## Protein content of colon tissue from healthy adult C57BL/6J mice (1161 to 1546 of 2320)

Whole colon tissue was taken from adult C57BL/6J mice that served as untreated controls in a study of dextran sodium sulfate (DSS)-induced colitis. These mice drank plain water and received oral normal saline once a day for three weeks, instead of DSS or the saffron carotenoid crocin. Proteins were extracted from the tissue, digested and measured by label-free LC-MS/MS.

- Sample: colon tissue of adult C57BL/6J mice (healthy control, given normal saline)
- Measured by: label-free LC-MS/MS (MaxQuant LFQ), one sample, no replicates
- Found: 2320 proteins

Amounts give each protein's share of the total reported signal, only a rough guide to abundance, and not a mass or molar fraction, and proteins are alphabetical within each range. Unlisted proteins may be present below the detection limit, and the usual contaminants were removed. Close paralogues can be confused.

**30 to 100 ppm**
- Aacs [Q9D2R0]
- Abcd3 [P55096]
- Abce1 [P61222]
- Acaca [Q5SWU9]
- Acad9 [Q8JZN5]
- Acbd3 [Q8BMP6]
- Acp1 [Q9D358]
- Actl6a [Q9Z2N8]
- Adss2 [P46664]
- Afg3l2 [Q8JZQ2]
- Ahnak2 [F7CVJ5]
- Aimp1 [P31230]
- Aimp2 [Q8R010]
- Akr7a2 [Q8CG76]
- Alad [P10518]
- Alcam [Q61490]
- Aldh16a1 [Q571I9]
- Ap1m2 [Q9WVP1]
- Ap2a1 [P17426]
- Ap2s1 [P62743]
- Ap3b1 [Q9Z1T1]
- Ap3d1 [O54774]
- Apex1 [P28352]
- Api5 [O35841]
- Apoa2 [P09813]
- Apoa4 [P06728]
- Apool [Q78IK4]
- Arf6 [P62331]
- Arhgdib [Q61599]
- Arl6ip1 [Q9JKW0]
- Arl8b/Arl8a [Q9CQW2]
- Asl [Q91YI0]
- Atad3a [Q925I1]
- Atp2b1 [G5E829]
- Atp6v0d1 [P51863]
- Atp6v1h [Q8BVE3]
- B3gnt3 [Q5JCS9]
- Bag2 [Q91YN9]
- Bcas1 [Q80YN3]
- Blmh [Q8R016]
- Blvra [Q9CY64]
- Cacybp [Q9CXW3]
- Cap2 [Q9CYT6]
- Capg [P24452]
- Caprin1 [Q60865]
- Casp7 [P97864]
- Casp8 [O89110]
- Ccar2 [Q8VDP4]
- Cd2ap [Q9JLQ0]
- Cd38 [P56528]
- Cdh13 [Q9WTR5]
- Cdhr2 [E9Q7P9]
- Cdv3 [Q4VAA2]
- Cgn [P59242]
- Chd4 [Q6PDQ2]
- Chdh [Q8BJ64]
- Chgb [P16014]
- Chmp1a [Q921W0]
- Cldn7 [Q9Z261]
- Clybl [Q8R4N0]
- Cnn2 [Q08093]
- Col15a1 [O35206]
- Col18a1 [P39061]
- Col4a1 [P02463]
- Comt [O88587]
- Cops2 [P61202]
- Cops4 [O88544]
- Cops5 [O35864]
- Copz1 [P61924]
- Cpne3 [Q8BT60]
- Crk [Q64010]
- Csnk2a1 [Q60737]
- Cth [Q8VCN5]
- Ctsa [P16675]
- Ctsc [P97821]
- Ctsz [Q9WUU7]
- Cul1 [Q9WTX6]
- Cyrib [Q921M7]
- Dag1 [Q62165]
- Dcxr [Q91X52]
- Ddah1 [Q9CWS0]
- Ddx17 [Q501J6]
- Ddx19a [Q61655]
- Ddx6 [P54823]
- Dek [Q7TNV0]
- Dhcr7 [O88455]
- Dlg1 [Q811D0]
- Dmbt1 [Q60997]
- Dnah1 [E9Q8T7]
- Dnaja1 [P63037]
- Dnajb4 [Q9D832]
- Dnpep [Q9Z2W0]
- Dpep1 [P31428]
- Dsc2 [P55292]
- Dsg2 [O55111]
- Dync1li2 [Q6PDL0]
- Dynlrb1 [P62627]
- Eea1 [Q8BL66]
- Eftud2 [O08810]
- Eif1/Eif1b [P48024]
- Eif1a/Eif1ax [Q60872]
- Eif3d [O70194]
- Eif3m [Q99JX4]
- Eif4e [P63073]
- Eloc [P83940]
- Emd [O08579]
- Emilin1 [Q99K41]
- Eml1 [Q05BC3]
- Epb41l3 [Q9WV92]
- Esyt2 [Q3TZZ7]
- Fabp5 [Q05816]
- Farsa [Q8C0C7]
- Farsb [Q9WUA2]
- Fbln5 [Q9WVH9]
- Fga [E9PV24]
- Fgg [Q8VCM7]
- Flii [Q9JJ28]
- Fmo2 [Q8K2I3]
- Fubp1 [Q91WJ8]
- G3bp1 [P97855]
- Galk1 [Q9R0N0]
- Galm [Q8K157]
- Galnt4 [O08832]
- Gart [Q64737]
- Gc [P21614]
- Gcnt3 [Q5JCT0]
- Gda [Q9R111]
- Gfap [P03995]
- Glb1 [P23780]
- Gltp [Q9JL62]
- Gmfb [Q9CQI3]
- Gmppa [Q922H4]
- Gna13 [P27601]
- Gnao1 [P18872]
- Gnpnat1 [Q9JK38]
- Golgb1 [E9QAH1]
- Gpd1 [P13707]
- Gpd1l [Q3ULJ0]
- Grb2 [Q60631]
- Gsdmd [Q9D8T2]
- Gspt1 [Q8R050]
- Gsta1/Gsta2 [P13745]
- Gstk1 [Q9DCM2]
- Gstm3 [P19639]
- Gstm5 [P48774]
- Gstt2 [Q61133]
- Guk1 [Q64520]
- H1f3 [Q3U292]
- H2-Ab1 [P14483]
- H6pd [Q8CFX1]
- Hdac1 [O09106]
- Hid1 [Q8R1F6]
- Hint2 [Q9D0S9]
- Hmgb3 [O54879]
- Hmgcl [P38060]
- Hmgn5 [Q9JL35]
- Hnrnpa3 [Q8BG05]
- Hnrnpll [Q921F4]
- Hspa2 [P17156]
- Hspb6 [Q5EBG6]
- Hspb7 [P35385]
- Iars2 [Q8BIJ6]
- Ide [Q9JHR7]
- Idi1 [P58044]
- Ifi47 [Q99M59]
- Ifit1 [Q64282]
- Ighv1-81 [A0A075B5Y4]
- Ilf2 [Q9CXY6]
- Ipo7 [Q9EPL8]
- Irgm1 [Q60766]
- Ist1 [Q9CX00]
- Itga2 [Q62469]
- Itga6 [Q61739]
- Itga7 [Q61738]
- Itgav [P43406]
- Jchain [P01592]
- Kctd12 [Q6WVG3]
- Kgd4 [Q9CQX8]
- Khdrbs1 [Q60749]
- Klc4 [Q9DBS5]
- Kras [P32883]
- L1cam [P11627]
- Lama5 [Q61001]
- Lamp1 [P11438]
- Lamp2 [P17047]
- Lars1 [Q8BMJ2]
- Lgals3bp [Q07797]
- Lgals9 [O08573]
- Lgmn [O89017]
- Lims2 [Q91XD2]
- Lrp1 [Q91ZX7]
- Luc7l2 [Q7TNC4]
- Lypla2 [Q9WTL7]
- M6pr [P24668]
- Magohb/Magoh [Q9CQL1]
- Map6 [Q7TSJ2]
- Mcm3 [P25206]
- Me1 [P06801]
- Metap1 [Q8BP48]
- Mgst1 [Q91VS7]
- Mia3 [Q8BI84]
- Mogs [Q80UM7]
- Mpc1 [P63030]
- Mpc2 [Q9D023]
- Mpdu1 [Q9R0Q9]
- Msra [Q9D6Y7]
- Msrb3 [Q8BU85]
- mt-Cytb [Q3V2T7]
- mt-Nd2 [P03893]
- Mt2 [P02798]
- Mtarc2 [Q922Q1]
- Mtatp6 [P00848]
- Mtdh [Q80WJ7]
- Mtnd4 [P03911]
- Myadm [O35682]
- Myl12a [Q6ZWQ9]
- Myo15b [I7HPW8]
- Myo1b [P46735]
- Myo7b [Q99MZ6]
- Mzb1 [Q9D8I1]
- Naga [Q9QWR8]
- Nap1l4 [Q78ZA7]
- Naxd [Q9CZ42]
- Ncam1 [P13595]
- Ndufa11 [Q9D8B4]
- Ndufb3 [Q9CQZ6]
- Ndufb4 [Q9CQC7]
- Ndufb5 [Q9CQH3]
- Ndufb6 [Q3UIU2]
- Ndufs7 [Q9DC70]
- Nhlrc2 [Q8BZW8]
- Niban2 [Q8R1F1]
- Nit2 [Q9JHW2]
- Nlrx1 [Q3TL44]
- Nop56 [Q9D6Z1]
- Nop58 [Q6DFW4]
- Nudc [O35685]
- Nudt21 [Q9CQF3]
- Oas1a [P11928]
- Opa1 [P58281]
- Oxsr1 [Q6P9R2]
- Pafah1b2 [Q61206]
- Papss1 [Q60967]
- Pc [Q05920]
- Pcp4l1 [Q6W8Q3]
- Pdcd5 [P56812]
- Pdcd6 [P12815]
- Pgrmc2 [Q80UU9]
- Phgdh [Q61753]
- Picalm [Q7M6Y3]
- Pklr [P53657]
- Pkp2 [Q9CQ73]
- Plcb3 [P51432]
- Plin4 [O88492]
- Pmpca [Q9DC61]
- Pon2 [Q62086]
- Ppid [Q9CR16]
- Ppp1r14a [Q91VC7]
- Ppp1r7 [Q3UM45]
- Ppp2r2a/Ppp2r2d [Q6P1F6]
- Ppp3ca/Ppp3cb/Ppp3cc [P63328]
- Ppt1 [O88531]
- Prkar1a [Q9DBC7]
- Prmt1 [Q9JIF0]
- Prpsap1 [Q9D0M1]
- Prrc1 [Q3UPH1]
- Psmb10 [O35955]
- Psmb9 [P28076]
- Psmc1 [P62192]
- Psmd14 [O35593]
- Psmd5 [Q8BJY1]
- Psmd8 [Q9CX56]
- Ptbp3 [Q8BHD7]
- Ptgs1 [P22437]
- Ptp4a2 [O70274]
- Ptrh2 [Q8R2Y8]
- Purb [O35295]
- Pycr3 [Q9DCC4]
- QNG1 [G3X8U3]
- Rab21 [P35282]
- Rab25 [Q9WTL2]
- Rab5b [P61021]
- Ralb [Q9JIW9]
- Raly [Q64012]
- Rangap1 [P46061]
- Rap1b [Q99JI6]
- Rap1gds1 [E9Q912]
- Rbbp9 [O88851]
- Rbm47 [Q91WT8]
- Rcc1 [Q8VE37]
- Rcc2 [Q8BK67]
- Rep15 [Q9D7T1]
- Rexo2 [Q9D8S4]
- Rfk [Q8CFV9]
- Rigi [Q6Q899]
- Rps6ka1 [P18653]
- S100a16 [Q9D708]
- Sae1 [Q9R1T2]
- Sarnp [Q9D1J3]
- Sbds [P70122]
- Scarb2 [O35114]
- Sdhd [Q9CXV1]
- Sec61g [P60060]
- Selenof [Q9ERR7]
- Septin5 [Q9Z2Q6]
- Septin8 [Q8CHH9]
- Serpina1b [Q3KQQ4]
- Serpina1d [Q00897]
- Sf1 [Q64213]
- Sf3a1 [Q8K4Z5]
- Sf3b5 [Q923D4]
- Sfxn3 [Q91V61]
- Sgcd [P82347]
- Sh3bgrl2 [Q8BG73]
- Shmt2 [Q9CZN7]
- Slc25a35 [Q5SWT3]
- Slc35a1 [Q61420]
- Slc35c1 [Q8BLX4]
- Slirp [Q9D8T7]
- Smarcc2/Smarcc1 [Q6PDG5]
- Sncg [Q9Z0F7]
- Snrpa [Q62189]
- Snrpa1 [P57784]
- Snrpb2 [Q9CQI7]
- Snrpc [Q62241]
- Snrpf [P62307]
- Snu13 [Q9D0T1]
- Snx1 [Q9WV80]
- Snx12 [O70493]
- Snx2 [Q9CWK8]
- Snx5 [Q9D8U8]
- Spcs1 [Q9D958]
- Srp68 [Q8BMA6]
- Srp72 [F8VQC1]
- Srrt [Q99MR6]
- Srsf5 [O35326]
- Stat3 [P42227]
- Stim1 [P70302]
- Stx7 [O70439]
- Sub1 [P11031]
- Sugt1 [Q9CX34]
- Susd2 [Q9DBX3]
- Tap1 [P21958]
- Tbcb [Q9D1E6]
- Tf [Q921I1]
- Tgoln1/Tgoln2 [Q62313]
- Thop1 [Q8C1A5]
- Thy1 [P01831]
- Timm44 [O35857]
- Timm50 [Q9D880]
- Tjp1 [P39447]
- Tjp2 [Q9Z0U1]
- Tm9sf3 [Q9ET30]
- Tmed4 [Q8R1V4]
- Tmem33 [Q9CR67]
- Tmod3 [Q9JHJ0]
- Tmx1 [Q8VBT0]
- Tnpo1 [Q8BFY9]
- Top1 [Q04750]
- Tpd52l2 [Q9CYZ2]
- Tpp1 [O89023]
- Tpp2 [Q64514]
- Tpr [F6ZDS4]
- Tram1 [Q91V04]
- Tstd1 [E9PY03]
- Ttc38 [A3KMP2]
- Tubb6 [Q922F4]
- U2af1 [Q9D883]
- U2af2 [P26369]
- Uba2 [Q9Z1F9]
- Ube2m [P61082]
- Ufc1 [Q9CR09]
- Ufm1 [P61961]
- Ugt1a6 [Q64435]
- Upf1 [Q9EPU0]
- Upp1 [P52624]
- Usp14 [Q9JMA1]
- Usp9x [P70398]
- Utrn [O08614]
- Vapb [Q9QY76]
- Vps26a [P40336]
- Vps29 [Q9QZ88]
- Vwa8 [Q8CC88]
- Xpnpep1 [Q6P1B1]
- Ykt6 [Q9CQW1]
- Zmpste24 [Q80W54]